**Cer 38:0;O3**

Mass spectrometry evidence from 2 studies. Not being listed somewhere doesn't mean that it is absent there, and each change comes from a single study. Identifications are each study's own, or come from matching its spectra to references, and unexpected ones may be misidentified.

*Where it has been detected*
- blood plasma (Homo sapiens) | 1 study
- umbilical cord blood plasma (Homo sapiens) | 1 study
- cord blood plasma (Homo sapiens) | 1 study
- brain (Mesocricetus auratus) | 1 study